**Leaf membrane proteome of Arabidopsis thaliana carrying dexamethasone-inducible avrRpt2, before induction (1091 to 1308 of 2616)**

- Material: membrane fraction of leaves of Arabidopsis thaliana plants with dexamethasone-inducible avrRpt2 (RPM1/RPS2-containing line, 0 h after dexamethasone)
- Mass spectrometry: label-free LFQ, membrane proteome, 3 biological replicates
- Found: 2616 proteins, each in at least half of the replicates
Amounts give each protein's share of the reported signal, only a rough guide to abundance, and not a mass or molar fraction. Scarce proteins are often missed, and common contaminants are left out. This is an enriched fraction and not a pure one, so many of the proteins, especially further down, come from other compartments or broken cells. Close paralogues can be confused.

| symbol | protein | abundance (ppm) | detected in |
| --- | --- | --- | --- |
| HEME2 | Uroporphyrinogen decarboxylase 2, chloroplastic | 97 | 3/3 |
| AT4G17140.1 | pleckstrin homology (PH) domain-containing protein | 97 | 3/3 |
| CP33 | RNA-binding protein CP33, chloroplastic | 97 | 3/3 |
| ANN4 | Annexin D4 | 96 | 3/3 |
| TRX5 | Thioredoxin H5 | 96 | 3/3 |
| KIN14A | Kinesin-like protein KIN-14A | 96 | 3/3 |
| ABCB27 | ABC transporter B family member 27 | 96 | 3/3 |
| CARK1 | Receptor-like cytoplasmic kinase 1 | 95 | 3/3 |
| CML14 | Probable calcium-binding protein CML14 | 95 | 3/3 |
| PLDDELTA | Phospholipase D delta | 95 | 3/3 |
| VHA-d2 | V-type proton ATPase subunit d2 | 94 | 3/3 |
| PVA41 | Vesicle-associated protein 4-1 | 94 | 3/3 |
| At2g34460 | Uncharacterized protein At2g34460, chloroplastic | 94 | 3/3 |
| At2g44920 | Thylakoid lumenal 15 kDa protein 1, chloroplastic | 94 | 3/3 |
| AT5G04830 | Nuclear transport factor 2 (NTF2) family protein | 94 | 3/3 |
| AT5G11700 | BEST Arabidopsis thaliana protein match is: glycine-rich protein (TAIR:AT4G32920.3) | 94 | 3/3 |
| CSP3 | Cold shock domain-containing protein 3 | 94 | 3/3 |
| At3g49470 | Nascent polypeptide-associated complex subunit alpha-like protein 2 | 94 | 3/3 |
| At3g13860 | Chaperonin CPN60-like 2, mitochondrial | 93 | 3/3 |
| FBA3 | Fructose-bisphosphate aldolase 3, chloroplastic | 93 | 3/3 |
| YSL6 | Probable metal-nicotianamine transporter YSL6 | 93 | 3/3 |
| CYP20-1 | Peptidyl-prolyl cis-trans isomerase CYP20-1 | 93 | 3/3 |
| AT5G56350.1 | Pyruvate kinase family protein | 93 | 3/3 |
| GDH1 | Glycine cleavage system H protein 1, mitochondrial | 92 | 3/3 |
| UBP12 | Ubiquitin C-terminal hydrolase 12 | 92 | 3/3 |
| AT3G11400 | eukaryotic translation initiation factor 3G1 | 92 | 3/3 |
| At4g27700 | Rhodanese-like domain-containing protein 14, chloroplastic | 92 | 3/3 |
| FMT | Clustered mitochondria protein | 92 | 3/3 |
| SGT1B | Protein SGT1 homolog B | 92 | 3/3 |
| GPX5 | Probable glutathione peroxidase 5 | 92 | 3/3 |
| APT1 | Adenine phosphoribosyltransferase 1, chloroplastic | 92 | 3/3 |
| MIC60 | MICOS complex subunit MIC60, mitochondrial | 92 | 3/3 |
| AT5G17170.1 | rubredoxin family protein | 91 | 3/3 |
| PSL5 | Probable glucan 1,3-alpha-glucosidase | 91 | 3/3 |
| PEX11D | Peroxisomal membrane protein 11D | 91 | 3/3 |
| ECT2 | YTH domain-containing protein ECT2 | 91 | 3/3 |
| CCT4 | T-complex protein 1 subunit delta | 91 | 3/3 |
| GSL-OH | Probable 2-oxoacid dependent dioxygenase | 91 | 3/3 |
| SBT1.4 | Subtilisin-like protease SBT1.4 | 91 | 3/3 |
| SPP2 | Probable sucrose-phosphatase 2 | 90 | 3/3 |
| AT2G36410 | Family of unknown function (DUF662) | 90 | 3/3 |
| SR1IP1 | BTB/POZ domain-containing protein SR1IP1 | 90 | 3/3 |
| AKR2B | Ankyrin repeat domain-containing protein 2B | 90 | 3/3 |
| At2g21390 | Coatomer subunit alpha-2 | 90 | 3/3 |
| TIF4A-2 | Eukaryotic initiation factor 4A-2 | 90 | 3/3 |
| petD | Cytochrome b6-f complex subunit 4 | 90 | 3/3 |
| LHCA2 | Photosystem I chlorophyll a/b-binding protein 2, chloroplastic | 89 | 3/3 |
| SMT1 | Cycloartenol-C-24-methyltransferase | 89 | 3/3 |
| At2g44310 | Calcium-binding EF-hand family protein | 89 | 3/3 |
| TMN8 | Transmembrane 9 superfamily member 8 | 89 | 3/3 |
| MSBP1 | Membrane steroid-binding protein 1 | 89 | 3/3 |
| At3g05280 | Integral membrane Yip1 family protein | 88 | 3/3 |
| AT3G63260 | Protein kinase superfamily protein | 88 | 3/3 |
| GRF7 | 14-3-3-like protein GF14 nu | 88 | 3/3 |
| SLY1 | SEC1 family transport protein SLY1 | 88 | 3/3 |
| VLN4 | Villin-4 | 88 | 3/3 |
| At1g54690/At1g08880 | Probable histone H2AXb | 87 | 3/3 |
| ERDJ3B | DnaJ protein ERDJ3B | 87 | 3/3 |
| PRXIIF | Peroxiredoxin-2F, mitochondrial | 87 | 3/3 |
| MOD1 | Enoyl-[acyl-carrier-protein] reductase [NADH], chloroplastic | 86 | 3/3 |
| HSP70-9 | Heat shock 70 kDa protein 9, mitochondrial | 86 | 3/3 |
| BON2 | Protein BONZAI 2 | 86 | 3/3 |
| At5g58800 | Probable NAD(P)H dehydrogenase (quinone) FQR1-like 3 | 86 | 3/3 |
| At5g05010 | Coatomer subunit delta | 86 | 3/3 |
| IDH5 | Isocitrate dehydrogenase [NAD] catalytic subunit 5, mitochondrial | 85 | 3/3 |
| ACA8 | Calcium-transporting ATPase 8, plasma membrane-type | 85 | 3/3 |
| YCF54 | Protein YCF54, chloroplastic | 85 | 3/3 |
| NEET | CDGSH iron-sulfur domain-containing protein NEET | 85 | 3/3 |
| At3g28220 | TRAF-like family protein | 85 | 3/3 |
| CPK21 | Calcium-dependent protein kinase 21 | 85 | 3/3 |
| At4g24780 | Probable pectate lyase 18 | 85 | 3/3 |
| At5g02940 | Putative ion channel POLLUX-like 1 | 84 | 3/3 |
| AT1G55160 | unknown protein | 84 | 3/3 |
| SAM2 | S-adenosylmethionine synthase 2 | 84 | 3/3 |
| ACC1 | Acetyl-CoA carboxylase 1 | 84 | 3/3 |
| GLN1-1 | Glutamine synthetase cytosolic isozyme 1-1 | 84 | 3/3 |
| At2g16660 | Major facilitator superfamily protein | 83 | 3/3 |
| IQD32 | Protein IQ-DOMAIN 32 | 83 | 3/3 |
| PPC4-2 | Probable protein phosphatase 2C 21 | 83 | 3/3 |
| TOZ | Protein TORMOZ EMBRYO DEFECTIVE | 83 | 3/3 |
| At3g11710 | Lysine--tRNA ligase, cytoplasmic | 83 | 3/3 |
| CYSD2 | Bifunctional L-3-cyanoalanine synthase/cysteine synthase D2 | 83 | 3/3 |
| RH38 | DEAD-box ATP-dependent RNA helicase 38 | 83 | 3/3 |
| BIG5 | Brefeldin A-inhibited guanine nucleotide-exchange protein 5 | 83 | 3/3 |
| PTI11 | PTI1-like tyrosine-protein kinase 1 | 83 | 3/3 |
| PHOS32 | Universal stress protein PHOS32 | 82 | 3/3 |
| ALDH10A8 | Aminoaldehyde dehydrogenase ALDH10A8, chloroplastic | 82 | 3/3 |
| WLIM1 | LIM domain-containing protein WLIM1 | 82 | 3/3 |
| YMF19 | ATP synthase protein YMF19 | 82 | 3/3 |
| ADNT1 | Mitochondrial adenine nucleotide transporter ADNT1 | 82 | 3/3 |
| GLDH | L-galactono-1,4-lactone dehydrogenase, mitochondrial | 82 | 3/3 |
| NAA15 | N-terminal acetyltransferase A complex auxiliary subunit NAA15 | 82 | 3/3 |
| TMN1 | Transmembrane 9 superfamily member 1 | 82 | 3/3 |
| RZ1C | Glycine-rich RNA-binding protein RZ1C | 82 | 3/3 |
| HHL1 | Protein HHL1, chloroplastic | 82 | 3/3 |
| SYNC1 | Asparagine--tRNA ligase, cytoplasmic 1 | 82 | 3/3 |
| PMI1 | Protein PLASTID MOVEMENT IMPAIRED 1 | 82 | 3/3 |
| At5g38990 | Probable receptor-like protein kinase At5g38990 | 81 | 3/3 |
| DIT1 | Dicarboxylate transporter 1, chloroplastic | 81 | 3/3 |
| At2g33845 | Nucleic acid-binding, OB-fold-like protein | 81 | 3/3 |
| PVA12 | Vesicle-associated protein 1-2 | 81 | 3/3 |
| CER26 | Protein ECERIFERUM 26 | 81 | 3/3 |
| CRD1 | Magnesium-protoporphyrin IX monomethyl ester [oxidative] cyclase, chloroplastic | 81 | 3/3 |
| NTF2A | Nuclear transport factor 2A | 81 | 3/3 |
| GPAT4 | Glycerol-3-phosphate 2-O-acyltransferase 4 | 81 | 3/3 |
| At1g75280 | Isoflavone reductase homolog P3 | 81 | 3/3 |
| PHB1 | Prohibitin-1, mitochondrial | 81 | 3/3 |
| ABCG22 | ABC transporter G family member 22 | 81 | 3/3 |
| At1g76010 | Alba DNA/RNA-binding protein | 81 | 3/3 |
| GSTU17 | Glutathione S-transferase U17 | 81 | 3/3 |
| ECH | Golgi apparatus membrane protein-like protein ECHIDNA | 81 | 3/3 |
| EIF4B2 | Eukaryotic translation initiation factor 4B2 | 80 | 3/3 |
| ARGAH2 | Arginase 2, chloroplastic/mitochondrial | 80 | 3/3 |
| SPR1 | Protein SPIRAL1 | 80 | 3/3 |
| TS1 | Threonine synthase 1, chloroplastic | 79 | 3/3 |
| AT2G34250 | SecY protein transport family protein | 79 | 3/3 |
| At2g20050/At2g20040 | Protein phosphatase 2C and cyclic nucleotide-binding/kinase domain-containing protein | 79 | 3/3 |
| GSTU13 | Glutathione S-transferase U13 | 79 | 3/3 |
| AT4G16450.2 | unknown protein | 79 | 3/3 |
| AED3 | Aspartyl protease AED3 | 79 | 3/3 |
| ACO2 | Aconitate hydratase 2, mitochondrial | 79 | 3/3 |
| At3g27570 | Sucrase/ferredoxin-like family protein | 79 | 3/3 |
| UGT88A1 | UDP-glycosyltransferase 88A1 | 79 | 3/3 |
| At2g32520 | alpha/beta-Hydrolases superfamily protein | 78 | 3/3 |
| RPS19A | Small ribosomal subunit protein eS19z | 78 | 3/3 |
| MSSP2 | Monosaccharide-sensing protein 2 | 78 | 3/3 |
| DDI1 | Protein DNA-DAMAGE INDUCIBLE 1 | 78 | 3/3 |
| At3g12800 | Peroxisomal 2,4-dienoyl-CoA reductase [(3E)-enoyl-CoA-producing] | 78 | 3/3 |
| RABG3D | Ras-related protein RABG3d | 78 | 3/3 |
| LACS9 | Long chain acyl-CoA synthetase 9, chloroplastic | 78 | 3/3 |
| VEP1 | 3-oxo-Delta(4,5)-steroid 5-beta-reductase | 78 | 3/3 |
| PBD2 | Proteasome subunit beta type-2-B | 78 | 3/3 |
| At4g28440 | Uncharacterized protein At4g28440 | 77 | 3/3 |
| BSD2 | Protein BUNDLE SHEATH DEFECTIVE 2, chloroplastic | 77 | 3/3 |
| PHB6 | Prohibitin-6, mitochondrial | 77 | 3/3 |
| MPH1 | Protein MAINTENANCE OF PSII UNDER HIGH LIGHT 1 | 77 | 3/3 |
| At1g67680 | SRP72 RNA-binding domain | 76 | 3/3 |
| At2g42690 | Phospholipase A1-IIdelta | 76 | 3/3 |
| ASP1 | Aspartate aminotransferase, mitochondrial | 76 | 3/3 |
| FAX1 | Protein FATTY ACID EXPORT 1, chloroplastic | 76 | 3/3 |
| RPL31 | Large ribosomal subunit protein bL31c | 76 | 3/3 |
| ABCG11 | ABC transporter G family member 11 | 76 | 3/3 |
| REM1.4 | Remorin 1.4 | 76 | 3/3 |
| RABA5C | Ras-related protein RABA5c | 75 | 3/3 |
| HINT1 | Adenylylsulfatase HINT1 | 75 | 3/3 |
| CYCLASE1 | Cyclase-like protein 1 | 75 | 3/3 |
| At4g32390 | Probable sugar phosphate/phosphate translocator At4g32390 | 75 | 3/3 |
| TMN2 | Transmembrane 9 superfamily member 2 | 75 | 3/3 |
| At2g33220/MEE4 | NADH dehydrogenase [ubiquinone] 1 alpha subcomplex subunit 13-B | 75 | 3/3 |
| TIM13 | Mitochondrial import inner membrane translocase subunit TIM13 | 75 | 3/3 |
| VAMP714 | Vesicle-associated membrane protein 714 | 75 | 3/3 |
| EIF2B | Eukaryotic translation initiation factor 2 subunit beta | 75 | 3/3 |
| TNO1 | Trans-Golgi network-localized SYP41-interacting protein 1 | 74 | 3/3 |
| At1g75680 | Endoglucanase 10 | 74 | 3/3 |
| ABCB2 | ABC transporter B family member 2 | 74 | 3/3 |
| NIT3 | Nitrilase 3 | 74 | 3/3 |
| TIM8 | Mitochondrial import inner membrane translocase subunit TIM8 | 74 | 3/3 |
| CYSTM8/PCC1 | Protein CYSTEINE-RICH TRANSMEMBRANE MODULE 8 | 74 | 3/3 |
| At1g14810 | semialdehyde dehydrogenase family protein | 73 | 3/3 |
| DJ1A | Protein DJ-1 homolog A | 73 | 3/3 |
| AARE | Acylamino-acid-releasing enzyme | 73 | 2/3 |
| At5g27470 | Serine--tRNA ligase, cytoplasmic | 73 | 3/3 |
| AT4G18070 | unknown protein | 73 | 3/3 |
| At2g44050 | 6,7-dimethyl-8-ribityllumazine synthase, chloroplastic | 73 | 3/3 |
| CAD4 | Cinnamyl alcohol dehydrogenase 4 | 73 | 3/3 |
| At5g47570 | NADH dehydrogenase [ubiquinone] 1 beta subcomplex subunit 8, mitochondrial | 73 | 3/3 |
| At2g48020 | Sugar transporter ERD6-like 7 | 73 | 3/3 |
| At1g63010 | SPX domain-containing membrane protein At1g63010 | 73 | 3/3 |
| PYRE-F | Uridine 5'-monophosphate synthase | 73 | 3/3 |
| CRK30/CRK32 | Putative cysteine-rich receptor-like protein kinase 30 | 73 | 3/3 |
| MLO2 | MLO-like protein 2 | 73 | 3/3 |
| VDAC4 | Mitochondrial outer membrane protein porin 4 | 72 | 3/3 |
| SCPL8 | Serine carboxypeptidase-like 8 | 72 | 3/3 |
| TMN7 | Transmembrane 9 superfamily member 7 | 72 | 3/3 |
| CML20 | Probable calcium-binding protein CML20 | 72 | 3/3 |
| At4g10300 | RmlC-like cupins superfamily protein | 72 | 3/3 |
| PIP2-3 | Aquaporin PIP2-3 | 71 | 3/3 |
| SUD1 | Probable E3 ubiquitin ligase SUD1 | 71 | 2/3 |
| At5g13850 | Nascent polypeptide-associated complex subunit alpha-like protein 3 | 71 | 3/3 |
| DEGP1 | Protease Do-like 1, chloroplastic | 71 | 3/3 |
| IQD2 | Protein IQ-DOMAIN 2 | 71 | 3/3 |
| LECRK41 | L-type lectin-domain containing receptor kinase IV.1 | 71 | 3/3 |
| PP2A4/PP2A3 | Serine/threonine-protein phosphatase PP2A-4 catalytic subunit | 71 | 3/3 |
| UXS3 | UDP-glucuronic acid decarboxylase 3 | 71 | 3/3 |
| RABD2A | Ras-related protein RABD2a | 71 | 3/3 |
| NPSN13 | Novel plant SNARE 13 | 71 | 3/3 |
| At1g78830 | EP1-like glycoprotein 2 | 71 | 3/3 |
| At4g18440 | L-Aspartase-like family protein | 70 | 3/3 |
| At4g17830 | Acetylornithine deacetylase | 70 | 3/3 |
| PGDH1 | D-3-phosphoglycerate dehydrogenase 1, chloroplastic | 70 | 3/3 |
| At5g06060 | Tropinone reductase homolog At5g06060 | 70 | 3/3 |
| TOM5 | Mitochondrial import receptor subunit TOM5 homolog | 70 | 3/3 |
| CHLH | Magnesium-chelatase subunit ChlH, chloroplastic | 70 | 3/3 |
| At5g11770 | NADH dehydrogenase [ubiquinone] iron-sulfur protein 7, mitochondrial | 70 | 3/3 |
| CBSX3 | CBS domain-containing protein CBSX3, mitochondrial | 70 | 3/3 |
| RKL1 | Probable inactive receptor kinase At1g48480 | 69 | 3/3 |
| RANBP1B | Ran-binding protein 1 homolog b | 69 | 3/3 |
| PGIC | Glucose-6-phosphate isomerase, cytosolic | 69 | 3/3 |
| CDSP32 | Thioredoxin-like protein CDSP32, chloroplastic | 69 | 3/3 |
| ACP4 | Acyl carrier protein 4, chloroplastic | 69 | 3/3 |
| At1g72170 | Domain of unknown function (DUF543) | 69 | 3/3 |
| AT1G03230.1 | Eukaryotic aspartyl protease family protein | 69 | 3/3 |
| At3g51140 | Protein of unknown function (DUF3353) | 69 | 3/3 |
| CHLD | Magnesium-chelatase subunit ChlD, chloroplastic | 69 | 3/3 |
| CLPR2 | ATP-dependent Clp protease proteolytic subunit-related protein 2, chloroplastic | 68 | 3/3 |
| TIC100 | Protein TIC 100 | 68 | 3/3 |
| AT5G20950 | Glycosyl hydrolase family protein | 68 | 2/3 |
| BPA1 | Binding partner of ACD11 1 | 68 | 3/3 |
| COX6A | Cytochrome c oxidase subunit 6a, mitochondrial | 68 | 3/3 |
| AT3G12050 | Aha1 domain-containing protein | 68 | 3/3 |
| AT5G03660 | Family of unknown function (DUF662) | 68 | 3/3 |
| GSA1 | Glutamate-1-semialdehyde 2,1-aminomutase 1, chloroplastic | 68 | 3/3 |
| RBP45B | Polyadenylate-binding protein RBP45B | 68 | 3/3 |
| STR9 | Rhodanese-like domain-containing protein 9, chloroplastic | 68 | 3/3 |
| TIP1-2 | Aquaporin TIP1-2 | 68 | 3/3 |
| RH37 | DEAD-box ATP-dependent RNA helicase 37 | 68 | 3/3 |
| At1g08110 | Lactoylglutathione lyase | 67 | 3/3 |
| CARB | Carbamoyl phosphate synthase arginine-specific large chain, chloroplastic | 67 | 3/3 |